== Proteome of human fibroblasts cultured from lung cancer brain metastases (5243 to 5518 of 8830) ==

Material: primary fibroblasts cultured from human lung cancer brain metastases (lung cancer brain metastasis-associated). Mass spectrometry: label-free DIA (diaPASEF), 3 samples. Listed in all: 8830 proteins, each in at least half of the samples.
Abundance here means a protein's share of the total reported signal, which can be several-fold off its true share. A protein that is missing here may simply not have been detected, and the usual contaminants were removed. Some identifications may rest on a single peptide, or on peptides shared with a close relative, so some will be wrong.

Rank	Symbol	Name	Share (ppm)	Found in
5243	MGAT2	Alpha-1,6-mannosyl-glycoprotein 2-beta-N-acetylglucosaminyltransferase	16	3/3
5244	RAB7B	Ras-related protein Rab-7b	16	3/3
5245	SLITRK4	SLIT and NTRK-like protein 4	16	3/3
5246	OBSL1	Obscurin-like protein 1	16	3/3
5247	SLC25A23	Mitochondrial adenyl nucleotide antiporter SLC25A23	16	3/3
5248	PHLDA1	Pleckstrin homology-like domain family A member 1	16	3/3
5249	CDC27	Cell division cycle protein 27 homolog	16	3/3
5250	CTDP1	RNA polymerase II subunit A C-terminal domain phosphatase	16	3/3
5251	ABHD5	1-acylglycerol-3-phosphate O-acyltransferase ABHD5	16	3/3
5252	NUDT6	Nucleoside diphosphate-linked moiety X motif 6	16	3/3
5253	DVL1	Segment polarity protein dishevelled homolog DVL-1	16	3/3
5254	WASHC2C	WASH complex subunit 2C	16	3/3
5255	RTN4IP1	NAD(P)H oxidoreductase RTN4IP1, mitochondrial	16	3/3
5256	WDR45B	WD repeat domain phosphoinositide-interacting protein 3	16	3/3
5257	LRRC14	Leucine-rich repeat-containing protein 14	16	3/3
5258	GGA3	ADP-ribosylation factor-binding protein GGA3	16	3/3
5259	BOD1	Biorientation of chromosomes in cell division protein 1	16	3/3
5260	ATP10D	Phospholipid-transporting ATPase VD	16	3/3
5261	ATG101	Autophagy-related protein 101	16	3/3
5262	TTC27	Tetratricopeptide repeat protein 27	16	3/3
5263	PLEKHM2	Pleckstrin homology domain-containing family M member 2	16	3/3
5264	HEXIM1	Protein HEXIM1	16	3/3
5265	PLAUR	Urokinase plasminogen activator surface receptor	16	3/3
5266	ASAP2	Arf-GAP with SH3 domain, ANK repeat and PH domain-containing protein 2	16	3/3
5267	UPF3B	Regulator of nonsense transcripts 3B	16	3/3
5268	LARP1B	La-related protein 1B	16	3/3
5269	HSD17B6	17-beta-hydroxysteroid dehydrogenase type 6	16	2/3
5270	SLC16A3	Monocarboxylate transporter 4	16	3/3
5271	DMAC1	Distal membrane-arm assembly complex protein 1	16	3/3
5272	CRNKL1	Crooked neck-like protein 1	16	3/3
5273	TRMT61A	tRNA (adenine(58)-N(1))-methyltransferase catalytic subunit TRMT61A	16	3/3
5274	PQBP1	Polyglutamine-binding protein 1	16	3/3
5275	JAG1	Protein jagged-1	16	3/3
5276	RPP25	Ribonuclease P protein subunit p25	16	3/3
5277	WTAP	Pre-mRNA-splicing regulator WTAP	16	3/3
5278	ZYG11B	Protein zyg-11 homolog B	16	3/3
5279	GLB1L	Beta-galactosidase-1-like protein	16	3/3
5280	RCAN1	Calcipressin-1	16	3/3
5281	TSSC4	U5 small nuclear ribonucleoprotein TSSC4	16	3/3
5282	OFD1	Centriole and centriolar satellite protein OFD1	16	3/3
5283	FNBP1	Formin-binding protein 1	16	3/3
5284	LYRM7	Complex III assembly factor LYRM7	16	3/3
5285	MRPS12	Small ribosomal subunit protein uS12m	15	3/3
5286	ITPKB	Inositol-trisphosphate 3-kinase B	15	3/3
5287	ANXA3	Annexin A3	15	3/3
5288	PPP2R5A	Serine/threonine-protein phosphatase 2A 56 kDa regulatory subunit alpha isoform	15	3/3
5289	NCBP2	Nuclear cap-binding protein subunit 2	15	3/3
5290	GATAD2A	Transcriptional repressor p66-alpha	15	3/3
5291	CIAO3	Cytosolic iron-sulfur assembly component 3	15	3/3
5292	ITPRIP	Inositol 1,4,5-trisphosphate receptor-interacting protein	15	3/3
5293	TATDN3	Deoxyribonuclease TATDN3	15	3/3
5294	FTSJ1	tRNA (cytidine(32)/guanosine(34)-2'-O)-methyltransferase	15	3/3
5295	RFC1	Replication factor C subunit 1	15	3/3
5296	RDH10	Retinol dehydrogenase 10	15	3/3
5297	TSC22D1	TSC22 domain family protein 1	15	3/3
5298	HLA-E	HLA class I histocompatibility antigen, alpha chain E	15	3/3
5299	GPHN	Gephyrin	15	3/3
5300	MRPS10	Small ribosomal subunit protein uS10m	15	3/3
5301	GTF2B	Transcription initiation factor IIB	15	3/3
5302	TMEM35A	Novel acetylcholine receptor chaperone	15	3/3
5303	SARAF	Store-operated calcium entry-associated regulatory factor	15	3/3
5304	CPE	Carboxypeptidase E	15	3/3
5305	EMC8	ER membrane protein complex subunit 8	15	3/3
5306	DUS3L	tRNA-dihydrouridine(47) synthase [NAD(P)(+)]-like	15	3/3
5307	HDHD3	Haloacid dehalogenase-like hydrolase domain-containing protein 3	15	3/3
5308	KPNA5	Importin subunit alpha-6	15	3/3
5309	NRBF2	Nuclear receptor-binding factor 2	15	3/3
5310	KCNK6	Potassium channel subfamily K member 6	15	3/3
5311	ZMAT2	Zinc finger matrin-type protein 2	15	3/3
5312	INTS1	Integrator complex subunit 1	15	3/3
5313	CEBPB	CCAAT/enhancer-binding protein beta	15	3/3
5314	DUS2	tRNA-dihydrouridine(20) synthase [NAD(P)+]-like	15	3/3
5315	PRPF39	Pre-mRNA-processing factor 39	15	3/3
5316	ANKLE2	Ankyrin repeat and LEM domain-containing protein 2	15	3/3
5317	SNX21	Sorting nexin-21	15	3/3
5318	ADAMTS5	A disintegrin and metalloproteinase with thrombospondin motifs 5	15	3/3
5319	C1GALT1	Glycoprotein-N-acetylgalactosamine 3-beta-galactosyltransferase 1	15	3/3
5320	MAPKAP1	Target of rapamycin complex 2 subunit MAPKAP1	15	3/3
5321	EEF2K	Eukaryotic elongation factor 2 kinase	15	3/3
5322	NFIX	Nuclear factor 1 X-type	15	3/3
5323	TTPAL	Alpha-tocopherol transfer protein-like	15	3/3
5324	S100A3	Protein S100-A3	15	3/3
5325	CDK9	Cyclin-dependent kinase 9	15	3/3
5326	MCM2	DNA replication licensing factor MCM2	15	3/3
5327	MTMR3	Phosphatidylinositol-3,5-bisphosphate 3-phosphatase MTMR3	15	3/3
5328	SAMD4A	Protein Smaug homolog 1	15	3/3
5329	JMY	Junction-mediating and -regulatory protein	15	3/3
5330	POLR2G	DNA-directed RNA polymerase II subunit RPB7	15	3/3
5331	SNRNP27	U4/U6.U5 small nuclear ribonucleoprotein 27 kDa protein	15	3/3
5332	EIF4E3	Eukaryotic translation initiation factor 4E type 3	15	3/3
5333	HERC2	E3 ubiquitin-protein ligase HERC2	15	3/3
5334	TOP3B	DNA topoisomerase 3-beta-1	15	3/3
5335	CAMLG	Guided entry of tail-anchored proteins factor CAMLG	15	3/3
5336	YTHDF1	YTH domain-containing family protein 1	15	3/3
5337	SCD5	Stearoyl-CoA desaturase 5	15	3/3
5338	PTPN13	Tyrosine-protein phosphatase non-receptor type 13	15	3/3
5339	RASA4	Ras GTPase-activating protein 4	15	3/3
5340	SETDB2	Histone-lysine N-methyltransferase SETDB2	15	3/3
5341	SSPN	Sarcospan	15	3/3
5342	TFB2M	Dimethyladenosine transferase 2, mitochondrial	15	3/3
5343	AACS	Acetoacetyl-CoA synthetase	15	3/3
5344	TSPAN9	Tetraspanin-9	15	3/3
5345	POLR2K	DNA-directed RNA polymerases I, II, and III subunit RPABC4	15	3/3
5346	SPTLC2	Serine palmitoyltransferase 2	15	3/3
5347	HGFAC	Hepatocyte growth factor activator serine protease	15	3/3
5348	MTMR1	Phosphatidylinositol-3-phosphate phosphatase MTMR1	15	3/3
5349	ZHX2	Zinc fingers and homeoboxes protein 2	15	3/3
5350	ABHD17B	Alpha/beta hydrolase domain-containing protein 17B	15	3/3
5351	ALKBH3	Alpha-ketoglutarate-dependent dioxygenase alkB homolog 3	15	3/3
5352	DMAP1	DNA methyltransferase 1-associated protein 1	15	3/3
5353	TMEM126B	Complex I assembly factor TMEM126B, mitochondrial	15	3/3
5354	ABCD4	Lysosomal cobalamin transporter ABCD4	15	3/3
5355	GGPS1	Geranylgeranyl pyrophosphate synthase	15	3/3
5356	TTC21B	Tetratricopeptide repeat protein 21B	15	3/3
5357	ATG12	Ubiquitin-like protein ATG12	15	3/3
5358	MFSD3	Major facilitator superfamily domain-containing protein 3	15	3/3
5359	CTDSPL	CTD small phosphatase-like protein	15	3/3
5360	FABP4	Fatty acid-binding protein, adipocyte	15	3/3
5361	NAA38	N-alpha-acetyltransferase 38, NatC auxiliary subunit	15	3/3
5362	DRAP1	Dr1-associated corepressor	15	3/3
5363	PLXNB1	Plexin-B1	15	3/3
5364	SLC22A23	Solute carrier family 22 member 23	15	3/3
5365	PIK3CB	Phosphatidylinositol 4,5-bisphosphate 3-kinase catalytic subunit beta isoform	15	3/3
5366	ZBTB8OS	Protein archease	15	3/3
5367	TXNL4A	Thioredoxin-like protein 4A	15	3/3
5368	NFATC4	Nuclear factor of activated T-cells, cytoplasmic 4	15	3/3
5369	INTS9	Integrator complex subunit 9	15	3/3
5370	SMARCA2	SWI/SNF-related matrix-associated actin-dependent regulator of chromatin subfamily A member 2	15	3/3
5371	ERAP2	Endoplasmic reticulum aminopeptidase 2	15	2/3
5372	AKAP11	A-kinase anchor protein 11	15	3/3
5373	APH1B	Gamma-secretase subunit APH-1B	15	3/3
5374	ZFTRAF1	Zinc finger TRAF-type-containing protein 1	15	3/3
5375	GIGYF1	GRB10-interacting GYF protein 1	15	3/3
5376	NEDD1	Protein NEDD1	15	3/3
5377	RSRC2	Arginine/serine-rich coiled-coil protein 2	15	3/3
5378	PSME4	Proteasome activator complex subunit 4	15	3/3
5379	RPL22L1	Ribosomal protein eL22-like	15	3/3
5380	GALNT5	Polypeptide N-acetylgalactosaminyltransferase 5	15	3/3
5381	UTP14A	U3 small nucleolar RNA-associated protein 14 homolog A	15	3/3
5382	TMF1	TATA element modulatory factor	15	3/3
5383	TOPAZ1	Protein TOPAZ1	15	2/3
5384	LRRC8D	Volume-regulated anion channel subunit LRRC8D	15	3/3
5385	PUS7	Pseudouridylate synthase 7 homolog	15	3/3
5386	TRIM4	E3 ubiquitin-protein ligase TRIM4	15	3/3
5387	GTF2H2C	General transcription factor IIH subunit 2-like protein	15	3/3
5388	MPP7	MAGUK p55 subfamily member 7	15	3/3
5389	FYN	Tyrosine-protein kinase Fyn	15	3/3
5390	HELZ2	3'-5' exoribonuclease HELZ2	15	3/3
5391	NBR1	Next to BRCA1 gene 1 protein	15	3/3
5392	IL6ST	Interleukin-6 receptor subunit beta	15	3/3
5393	CCDC9	Coiled-coil domain-containing protein 9	15	3/3
5394	KIAA1671	Uncharacterized protein KIAA1671	15	3/3
5395	ARL10	ADP-ribosylation factor-like protein 10	15	3/3
5396	INTS13	Integrator complex subunit 13	15	3/3
5397	GPN2	GPN-loop GTPase 2	15	3/3
5398	WDR4	tRNA (guanine-N(7)-)-methyltransferase non-catalytic subunit WDR4	15	3/3
5399	HAX1	HCLS1-associated protein X-1	15	3/3
5400	PPP2R1B	Serine/threonine-protein phosphatase 2A 65 kDa regulatory subunit A beta isoform	15	3/3
5401	IFT80	Intraflagellar transport protein 80 homolog	15	3/3
5402	C1GALT1C1	C1GALT1-specific chaperone 1	15	3/3
5403	XPO6	Exportin-6	15	3/3
5404	CDR2L	Cerebellar degeneration-related protein 2-like	15	3/3
5405	RBM27	RNA-binding protein 27	15	3/3
5406	PLD1	Phospholipase D1	15	3/3
5407	PUM2	Pumilio homolog 2	15	3/3
5408	LTBP1	Latent-transforming growth factor beta-binding protein 1	15	3/3
5409	TRUB1	Pseudouridylate synthase TRUB1	15	3/3
5410	DCAF11	DDB1- and CUL4-associated factor 11	15	3/3
5411	FASTKD2	FAST kinase domain-containing protein 2, mitochondrial	15	3/3
5412	RIC1	Guanine nucleotide exchange factor subunit RIC1	15	3/3
5413	MT2A	Metallothionein-2	15	3/3
5414	SLC9A7	Sodium/hydrogen exchanger 7	15	3/3
5415	CLYBL	Citramalyl-CoA lyase, mitochondrial	15	3/3
5416	EPB41L5	Band 4.1-like protein 5	15	3/3
5417	NOL6	Nucleolar protein 6	15	3/3
5418	ZNG1A	Zinc-regulated GTPase metalloprotein activator 1A	15	3/3
5419	DRAM1	DNA damage-regulated autophagy modulator protein 1	15	3/3
5420	SPAST	Spastin	15	3/3
5421	CORO1A	Coronin-1A	14	3/3
5422	VPS13D	Intermembrane lipid transfer protein VPS13D	14	3/3
5423	KRT18	Keratin, type I cytoskeletal 18	14	3/3
5424	KATNB1	Katanin p80 WD40 repeat-containing subunit B1	14	3/3
5425	EFNB1	Ephrin-B1	14	3/3
5426	MACO1	Macoilin	14	3/3
5427	BCCIP	BRCA2 and CDKN1A-interacting protein	14	3/3
5428	NBEAL1	Neurobeachin-like protein 1	14	3/3
5429	SLC8A1	Sodium/calcium exchanger 1	14	3/3
5430	AGT	Angiotensinogen	14	3/3
5431	WDR24	GATOR2 complex protein WDR24	14	3/3
5432	PRKCD	Protein kinase C delta type	14	3/3
5433	NUDT1	Oxidized purine nucleoside triphosphate hydrolase	14	3/3
5434	BICD1	Protein bicaudal D homolog 1	14	3/3
5435	PNPLA2	Patatin-like phospholipase domain-containing protein 2	14	3/3
5436	GPAT4	Glycerol-3-phosphate acyltransferase 4	14	3/3
5437	NR2F2	COUP transcription factor 2	14	3/3
5438	TRMT1	tRNA (guanine(26)-N(2))-dimethyltransferase	14	3/3
5439	IFT74	Intraflagellar transport protein 74 homolog	14	3/3
5440	PDK1	[Pyruvate dehydrogenase (acetyl-transferring)] kinase isozyme 1, mitochondrial	14	3/3
5441	OAS2	2'-5'-oligoadenylate synthase 2	14	3/3
5442	CWF19L1	CWF19-like protein 1	14	3/3
5443	BACE2	Beta-secretase 2	14	3/3
5444	CTDSP2	Carboxy-terminal domain RNA polymerase II polypeptide A small phosphatase 2	14	3/3
5445	MCM6	DNA replication licensing factor MCM6	14	3/3
5446	PRUNE2	Protein prune homolog 2	14	3/3
5447	MRPL43	Large ribosomal subunit protein mL43	14	3/3
5448	NFYA	Nuclear transcription factor Y subunit alpha	14	3/3
5449	F11R	Junctional adhesion molecule A	14	3/3
5450	ELOVL1	Very long chain fatty acid elongase 1	14	3/3
5451	GTF2H1	General transcription factor IIH subunit 1	14	3/3
5452	EMC6	ER membrane protein complex subunit 6	14	3/3
5453	UBE2A	Ubiquitin-conjugating enzyme E2 A	14	3/3
5454	CCM2	Cerebral cavernous malformations 2 protein	14	3/3
5455	AP4B1	AP-4 complex subunit beta-1	14	3/3
5456	TMEM129	E3 ubiquitin-protein ligase TM129	14	3/3
5457	CLN8	Protein CLN8	14	3/3
5458	ADCY6	Adenylate cyclase type 6	14	3/3
5459	FLT4	Vascular endothelial growth factor receptor 3	14	2/3
5460	PARG	Poly(ADP-ribose) glycohydrolase	14	3/3
5461	SOD3	Extracellular superoxide dismutase [Cu-Zn]	14	3/3
5462	RBM5	RNA-binding protein 5	14	3/3
5463	SLC50A1	Sugar transporter SWEET1	14	3/3
5464	NAA20	N-alpha-acetyltransferase 20	14	3/3
5465	CSGALNACT2	Chondroitin sulfate N-acetylgalactosaminyltransferase 2	14	3/3
5466	MCM7	DNA replication licensing factor MCM7	14	3/3
5467	DNAH17	Dynein axonemal heavy chain 17	14	3/3
5468	DHX57	Putative ATP-dependent RNA helicase DHX57	14	3/3
5469	MCAT	Malonyl-CoA-acyl carrier protein transacylase, mitochondrial	14	3/3
5470	GUF1	Translation factor GUF1, mitochondrial	14	3/3
5471	NOVA1	RNA-binding protein Nova-1	14	3/3
5472	LYAR	Cell growth-regulating nucleolar protein	14	3/3
5473	SLFN11	Schlafen family member 11	14	3/3
5474	ARL6IP4	ADP-ribosylation factor-like protein 6-interacting protein 4	14	3/3
5475	GPATCH8	G patch domain-containing protein 8	14	3/3
5476	NAF1	H/ACA ribonucleoprotein complex non-core subunit NAF1	14	3/3
5477	MAP2K6	Dual specificity mitogen-activated protein kinase kinase 6	14	3/3
5478	GULP1	PTB domain-containing engulfment adapter protein 1	14	3/3
5479	LZTR1	Leucine-zipper-like transcriptional regulator 1	14	3/3
5480	REXO4	RNA exonuclease 4	14	3/3
5481	CNOT6L	CCR4-NOT transcription complex subunit 6-like	14	3/3
5482	TPD52	Tumor protein D52	14	3/3
5483	SLC38A1	Sodium-coupled neutral amino acid symporter 1	14	3/3
5484	ITPRIPL2	Inositol 1,4,5-trisphosphate receptor-interacting protein-like 2	14	3/3
5485	TBC1D1	TBC1 domain family member 1	14	3/3
5486	HERPUD1	Homocysteine-responsive endoplasmic reticulum-resident ubiquitin-like domain member 1 protein	14	3/3
5487	AP4M1	AP-4 complex subunit mu-1	14	3/3
5488	SORT1	Sortilin	14	3/3
5489	GSTA4	Glutathione S-transferase A4	14	3/3
5490	MED22	Mediator of RNA polymerase II transcription subunit 22	14	3/3
5491	HSF1	Heat shock factor protein 1	14	3/3
5492	PEX3	Peroxisomal biogenesis factor 3	14	3/3
5493	TRMT5	tRNA (guanine(37)-N(1))-methyltransferase	14	3/3
5494	ACADS	Short-chain specific acyl-CoA dehydrogenase, mitochondrial	14	3/3
5495	KCMF1	E3 ubiquitin-protein ligase KCMF1	14	3/3
5496	TMEM50B	Transmembrane protein 50B	14	3/3
5497	HECW2	E3 ubiquitin-protein ligase HECW2	14	3/3
5498	DIPK1A	Divergent protein kinase domain 1A	14	3/3
5499	SIPA1L1	Signal-induced proliferation-associated 1-like protein 1	14	3/3
5500	GEMIN7	Gem-associated protein 7	14	3/3
5501	HMGN5	High mobility group nucleosome-binding domain-containing protein 5	14	3/3
5502	GNPTAB	N-acetylglucosamine-1-phosphotransferase subunits alpha/beta	14	3/3
5503	TPST2	Protein-tyrosine sulfotransferase 2	14	3/3
5504	MTHFR	Methylenetetrahydrofolate reductase (NADPH)	14	3/3
5505	RDH13	Retinol dehydrogenase 13	14	3/3
5506	ZER1	Protein zer-1 homolog	14	3/3
5507	PPIP5K1	Inositol hexakisphosphate and diphosphoinositol-pentakisphosphate kinase 1	14	3/3
5508	PPP4R2	Serine/threonine-protein phosphatase 4 regulatory subunit 2	14	3/3
5509	AGPAT3	1-acyl-sn-glycerol-3-phosphate acyltransferase gamma	14	3/3
5510	ZEB2	Zinc finger E-box-binding homeobox 2	14	3/3
5511	IFT20	Intraflagellar transport protein 20 homolog	14	3/3
5512	DAAM1	Disheveled-associated activator of morphogenesis 1	14	3/3
5513	UMAD1	UBAP1-MVB12-associated (UMA)-domain containing protein 1	14	3/3
5514	CNOT10	CCR4-NOT transcription complex subunit 10	14	3/3
5515	MIF4GD	MIF4G domain-containing protein	14	3/3
5516	SREK1	Splicing regulatory glutamine/lysine-rich protein 1	14	3/3
5517	YRDC	Threonylcarbamoyl-AMP synthase	14	3/3
5518	PHKA2	Phosphorylase b kinase regulatory subunit alpha, liver isoform	14	3/3